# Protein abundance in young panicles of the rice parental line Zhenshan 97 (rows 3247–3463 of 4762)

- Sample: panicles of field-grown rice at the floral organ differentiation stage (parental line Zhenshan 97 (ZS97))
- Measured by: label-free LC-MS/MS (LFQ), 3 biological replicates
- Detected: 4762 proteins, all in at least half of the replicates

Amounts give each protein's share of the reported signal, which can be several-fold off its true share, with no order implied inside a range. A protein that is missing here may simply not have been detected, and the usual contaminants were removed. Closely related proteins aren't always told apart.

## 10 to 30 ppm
gene_or_accession,protein_name
OsMH_01T0019900.1,protein-lysine N-methyltransferase mettl10
OsMH_01T0020300.1,ABC transporter G family member 7
OsMH_01T0043200.1,transcription factor IWS1
OsMH_01T0068700.1,transcription factor HY5
OsMH_01T0069400.1,"ankyrin repeat, SAM and basic leucine zipper domain-containing protein 1"
OsMH_01T0071600.4,aspartate aminotransferase
OsMH_01T0097200.1,SCAR-like protein 2
OsMH_01T0120300.2,salt stress root protein RS1
OsMH_01T0138500.1,shaggy-related protein kinase alpha
OsMH_01T0214800.1,serine carboxypeptidase-like 33
OsMH_01T0218400.9,serine/threonine-protein phosphatase 4 regulatory subunit 3B isoform X2
OsMH_01T0243900.2,probable phosphoinositide phosphatase SAC9
OsMH_01T0249500.1,dephospho-CoA kinase
OsMH_01T0372700.2,calumenin-B
OsMH_01T0377200.1,1-aminocyclopropane-1-carboxylate oxidase 1
OsMH_01T0383600.1,coiled-coil domain-containing protein 94 homolog
OsMH_01T0400900.1,transmembrane protein 33 homolog
OsMH_01T0406400.1,N-alpha-acetyltransferase 50
OsMH_01T0410000.1,GDSL esterase/lipase At1g28570
OsMH_01T0482800.3,zinc finger BED domain-containing protein RICESLEEPER 1-like
OsMH_01T0489800.1,probable cytokinin riboside 5-monophosphate phosphoribohydrolase LOGL1
OsMH_01T0550300.1,katanin p80 WD40 repeat-containing subunit B1 homolog isoform X1
OsMH_01T0560700.1,3-hydroxybutyryl-CoA dehydrogenase
OsMH_01T0578500.1,"zinc finger protein VAR3, chloroplastic"
OsMH_01T0580900.2,KH domain-containing protein SPIN1-like
OsMH_01T0605600.2,transcription initiation factor TFIID subunit 12b isoform X1
OsMH_01T0613600.1,pleckstrin homology domain-containing protein 1
OsMH_01T0651500.1,"2,4-dichlorophenol 6-monooxygenase"
OsMH_01T0681600.1,serine/threonine-protein kinase CDL1
OsMH_01T0709900.1,"pentatricopeptide repeat-containing protein At3g48250, chloroplastic"
OsMH_01T0716500.1,cinnamoyl-CoA reductase 1
OsMH_02T0004900.1,BAG family molecular chaperone regulator 7
OsMH_02T0006200.2,DExH-box ATP-dependent RNA helicase DExH12
OsMH_02T0012500.1,serine carboxypeptidase 3
OsMH_02T0019600.1,"protein ACCUMULATION AND REPLICATION OF CHLOROPLASTS 6, chloroplastic"
OsMH_02T0037300.1,L-arabinokinase
OsMH_02T0054700.1,DExH-box ATP-dependent RNA helicase DExH11
OsMH_02T0070500.1,proline-rich protein PRCC
OsMH_02T0077700.2,proteasome subunit beta type-3-like
OsMH_02T0124900.1,aquaporin NIP1-1
OsMH_02T0175600.2,protein PAT1 homolog 1
OsMH_02T0206200.1,B-cell receptor-associated protein 31
OsMH_02T0244000.1,probable protein transport Sec1a
OsMH_02T0257700.1,flowering-promoting factor 1-like protein 3
OsMH_02T0263400.1,putative glutathione-specific gamma-glutamylcyclotransferase 2
OsMH_02T0406900.1,inositol phosphorylceramide glucuronosyltransferase 1
OsMH_02T0419200.1,ALG-2 interacting protein X
OsMH_02T0441500.1,cytochrome P450 86A2
OsMH_02T0500500.1,rRNA-processing protein fcf2
OsMH_02T0512300.1,protease Do-like 9
OsMH_02T0527700.1,"presequence protease 1, chloroplastic/mitochondrial"
OsMH_02T0541100.1,LRR receptor-like serine/threonine-protein kinase ERECTA isoform X1
OsMH_02T0577200.3,pumilio homolog 1
OsMH_02T0590800.1,cinnamyl alcohol dehydrogenase 2
OsMH_03T0008800.9,DNA (cytosine-5)-methyltransferase DRM2
OsMH_03T0013000.2,mitochondrial inner membrane protein OXA1-like
OsMH_03T0047600.1,la-related protein 1C isoform X2
OsMH_03T0050600.1,serine/threonine-protein kinase EDR1
OsMH_03T0083800.1,"30S ribosomal protein S10, chloroplastic isoform X2"
OsMH_03T0089600.3,dual-specificity RNA methyltransferase RlmN
OsMH_03T0095000.1,protein RBL
OsMH_03T0097100.3,pre-mRNA-processing factor 39 isoform X1
OsMH_03T0111400.1,DNA polymerase I isoform X1
OsMH_03T0121200.1,purple acid phosphatase 3
OsMH_03T0148400.3,coronatine-insensitive protein homolog 2
OsMH_03T0153100.3,serine/arginine repetitive matrix protein 1 isoform X1
OsMH_03T0167100.1,"50S ribosomal protein L10, chloroplastic"
OsMH_03T0176500.1,mitochondrial import inner membrane translocase subunit TIM22-4 isoform X3
OsMH_03T0185600.2,FIP1[III]-like protein
OsMH_03T0193300.2,probable inactive receptor kinase At5g10020
OsMH_03T0208000.2,"uroporphyrinogen decarboxylase 2, chloroplastic"
OsMH_03T0228000.4,probable diphthine methyl ester synthase
OsMH_03T0228100.1,sanguinarine reductase
OsMH_03T0231900.3,probable glutathione peroxidase 4
OsMH_03T0276000.1,probable nucleoredoxin 1-1
OsMH_03T0298100.2,xanthine dehydrogenase isoform X1
OsMH_03T0443000.1,"glutamyl-tRNA(Gln) amidotransferase subunit C, chloroplastic/mitochondrial"
OsMH_03T0448000.1,membrin-11
OsMH_03T0470000.1,glucose-induced degradation protein 4 homolog
OsMH_03T0472900.3,serine/threonine protein phosphatase 2A 57 kDa regulatory subunit B beta isoform
OsMH_03T0476000.4,angio-associated migratory cell protein
OsMH_03T0484800.1,probable cytokinin riboside 5-monophosphate phosphoribohydrolase LOG4
OsMH_03T0487200.1,N-alpha-acetyltransferase 20
OsMH_03T0496000.1,hypermethylated in cancer 1 protein
OsMH_03T0529900.6,tRNA (guanine-N(7)-)-methyltransferase non-catalytic subunit WDR4
OsMH_03T0533700.1,serine/threonine-protein kinase TOUSLED
OsMH_03T0556600.2,ribosome-binding ATPase YchF
OsMH_03T0560700.1,accelerated cell death 11
OsMH_03T0567400.3,"glucan endo-1,3-beta-glucosidase 8"
OsMH_03T0590700.1,chalcone--flavonone isomerase
OsMH_03T0605100.4,nicotinate phosphoribosyltransferase 1
OsMH_04T0184000.1,CASP-like protein 2A1
OsMH_04T0232300.1,serine carboxypeptidase 1
OsMH_04T0257900.1,cell division cycle 5-like protein
OsMH_04T0300600.3,transport inhibitor response 1-like protein Os04g0395600
OsMH_04T0309200.1,"uridylate kinase, partial"
OsMH_04T0322300.1,protein FAM188A
OsMH_04T0324400.1,probable helicase MAGATAMA 3
OsMH_04T0338700.1,sm-like protein LSM1B
OsMH_04T0347300.1,endoplasmic reticulum-Golgi intermediate compartment protein 3
OsMH_04T0349700.2,aldose 1-epimerase
OsMH_04T0350700.1,ran guanine nucleotide release factor isoform X1
OsMH_04T0364300.2,ribonuclease H2 subunit B
OsMH_04T0367600.1,probable galactinol--sucrose galactosyltransferase 2
OsMH_04T0385700.4,gamma-tubulin complex component 2
OsMH_04T0409500.1,"thioredoxin M2, chloroplastic"
OsMH_04T0421500.1,poly(U)-specific endoribonuclease-B
OsMH_04T0472200.1,growth-regulating factor 3 isoform X3
OsMH_04T0527800.1,peptidyl-prolyl cis-trans isomerase NIMA-interacting 1
OsMH_04T0536400.3,"uracil-DNA glycosylase, mitochondrial"
OsMH_04T0551100.1,probable receptor-like protein kinase At1g49730
OsMH_04T0552400.3,DDB1- and CUL4-associated factor homolog 1
OsMH_05T0001900.2,E3 ubiquitin-protein ligase ORTHRUS 2
OsMH_05T0045100.1,villin-1
OsMH_05T0075100.1,FACT complex subunit SSRP1-B
OsMH_05T0128300.1,zinc finger BED domain-containing protein RICESLEEPER 1
OsMH_05T0193000.3,"proline-, glutamic acid- and leucine-rich protein 1"
OsMH_05T0196000.1,signal peptidase complex catalytic subunit SEC11A
OsMH_05T0247300.1,phagocyte signaling-impaired protein isoform X1
OsMH_05T0292000.1,"50S ribosomal protein L1, chloroplastic"
OsMH_05T0295900.2,cyclin-dependent kinase D-1
OsMH_05T0344000.1,coronatine-insensitive protein homolog 1b
OsMH_05T0350200.4,pentatricopeptide repeat-containing protein At2g27610
OsMH_05T0371500.3,KH domain-containing protein SPIN1-like isoform X3
OsMH_05T0384300.1,zinc finger CCCH domain-containing protein 36
OsMH_05T0387400.2,22.3 kDa class VI heat shock protein
OsMH_05T0411900.2,protein LIKE COV 1
OsMH_05T0415300.1,hexokinase-2
OsMH_05T0425600.1,WD repeat-containing protein 82
OsMH_06T0006400.2,"ferredoxin--NADP reductase, leaf isozyme, chloroplastic"
OsMH_06T0025200.2,LRR receptor-like serine/threonine-protein kinase ERL1
OsMH_06T0037600.2,"translation factor GUF1 homolog, mitochondrial"
OsMH_06T0052000.2,splicing factor 1
OsMH_06T0088900.10,choline/ethanolaminephosphotransferase 1-like
OsMH_06T0103600.1,protein EXORDIUM
OsMH_06T0132100.1,NF-X1-type zinc finger protein NFXL1
OsMH_06T0135900.1,signal recognition particle 9 kDa protein
OsMH_06T0170300.2,sister chromatid cohesion protein PDS5 homolog A
OsMH_06T0173100.1,UDP-glycosyltransferase 708A6
OsMH_06T0200800.1,rho GDP-dissociation inhibitor 1
OsMH_06T0237600.3,probable WRKY transcription factor 19 isoform X1
OsMH_06T0238300.7,mitogen-activated protein kinase kinase 3 isoform X2
OsMH_06T0267700.1,"anthocyanidin 5,3-O-glucosyltransferase"
OsMH_06T0268400.1,KH domain-containing protein At4g18375
OsMH_06T0274900.1,cyclin-dependent kinase F-1
OsMH_06T0276600.2,target of Myb protein 1
OsMH_06T0278300.1,protein DGCR14 isoform X1
OsMH_06T0386000.1,subtilisin-like protease SBT5.3 isoform X1
OsMH_06T0422000.6,probable protein phosphatase 2C 58
OsMH_06T0437600.1,14 kDa zinc-binding protein-like
OsMH_06T0480300.1,ATPase family AAA domain-containing protein 1 isoform X2
OsMH_07T0201900.7,UPF0235 protein At5g63440 isoform X1
OsMH_07T0210200.1,"aspartokinase 2, chloroplastic isoform X2"
OsMH_07T0210500.1,DEAD-box ATP-dependent RNA helicase 5
OsMH_07T0219600.1,protein ROOT INITIATION DEFECTIVE 3 isoform X2
OsMH_07T0225600.1,adenylate kinase isoenzyme 6 homolog
OsMH_07T0243900.1,ankyrin repeat domain-containing protein 13B
OsMH_07T0291900.1,vacuolar protein sorting-associated protein 24 homolog 1 isoform X1
OsMH_07T0373600.1,HVA22-like protein k
OsMH_07T0378600.1,CMP-sialic acid transporter 2
OsMH_07T0438500.2,trafficking protein particle complex subunit 3
OsMH_07T0480200.2,symplekin isoform X2
OsMH_07T0483000.1,peroxisomal (S)-2-hydroxy-acid oxidase GLO4 isoform X2
OsMH_08T0053200.2,DEAD-box ATP-dependent RNA helicase 42
OsMH_08T0056200.1,DNA polymerase delta subunit 4
OsMH_08T0168000.2,purple acid phosphatase 23 isoform X1
OsMH_08T0216300.1,kynurenine formamidase
OsMH_08T0218100.1,fasciclin-like arabinogalactan protein 1
OsMH_08T0232500.4,pre-mRNA-splicing factor ATP-dependent RNA helicase DEAH1
OsMH_08T0277200.1,UDP-glucose 4-epimerase 2
OsMH_08T0306000.2,50S ribosomal protein L27
OsMH_08T0349800.4,protein ecdysoneless homolog
OsMH_08T0371200.1,bZIP transcription factor TRAB1
OsMH_08T0405400.1,protein EMSY-LIKE 3
OsMH_08T0446800.1,multiple myeloma tumor-associated protein 2 homolog
OsMH_08T0449300.1,malate dehydrogenase
OsMH_08T0450700.2,bet1-like SNARE 1-1
OsMH_09T0232600.1,chromatin remodeling protein EBS isoform X2
OsMH_09T0240800.1,probable cinnamyl alcohol dehydrogenase 8C
OsMH_09T0309300.1,subtilisin-like protease SBT5.3
OsMH_09T0325300.3,poly(rC)-binding protein 3
OsMH_09T0338500.1,GTPase-activating protein gyp1
OsMH_09T0347000.3,mediator of RNA polymerase II transcription subunit 10b
OsMH_09T0351800.2,probable inactive purple acid phosphatase 29 isoform X3
OsMH_09T0380700.1,"arogenate dehydratase/prephenate dehydratase 6, chloroplastic"
OsMH_09T0382100.1,flagellar radial spoke protein 5
OsMH_09T0385200.4,"glucose-1-phosphate adenylyltransferase small subunit, chloroplastic/amyloplastic-like"
OsMH_10T0122100.1,probable E3 ubiquitin-protein ligase LOG2
OsMH_10T0181400.1,zinc finger protein-like 1
OsMH_10T0205200.2,calmodulin-binding transcription activator 3 isoform X2
OsMH_10T0218600.1,
OsMH_10T0244900.4,histone acetyltransferase GCN5
OsMH_10T0313600.1,"protochlorophyllide reductase B, chloroplastic"
OsMH_10T0334700.1,post-GPI attachment to proteins factor 3
OsMH_10T0334900.2,phospholipase D gamma 1
OsMH_10T0338900.1,probable glutathione S-transferase GSTU6
OsMH_11T0032000.1,glutamate-rich WD repeat-containing protein 1 isoform X2
OsMH_11T0038100.1,"L-galactono-1,4-lactone dehydrogenase 1, mitochondrial"
OsMH_11T0048600.1,cyclin-T1-3
OsMH_11T0115200.1,CCR4-NOT transcription complex subunit 11
OsMH_11T0115800.1,non-lysosomal glucosylceramidase isoform X1
OsMH_11T0307200.1,retinoblastoma-related protein 2
OsMH_11T0318400.3,transmembrane protein 87B
OsMH_11T0324200.1,probable aminotransferase TAT2
OsMH_11T0351900.2,"probable plastid-lipid-associated protein 6, chloroplastic"
OsMH_11T0356400.2,peptidyl-prolyl cis-trans isomerase CYP23
OsMH_11T0361600.1,"serine--tRNA ligase, chloroplastic/mitochondrial"
OsMH_11T0363800.3,
OsMH_11T0393900.2,acyl-CoA-binding domain-containing protein 5 isoform X1
OsMH_12T0054000.3,calcineurin B-like protein 6
OsMH_12T0061000.2,RNA cytidine acetyltransferase 1
OsMH_12T0064800.1,"monothiol glutaredoxin-S12, chloroplastic"
OsMH_12T0284500.1,golgin candidate 6
OsMH_12T0299100.5,trafficking protein particle complex II-specific subunit 130 homolog isoform X1
OsMH_12T0307900.2,RGS domain-containing serine/threonine-protein kinase A isoform X1
OsMH_12T0325000.2,nucleobase-ascorbate transporter 3 isoform X1
OsMH_12T0371100.1,LRR receptor-like serine/threonine-protein kinase FEI 1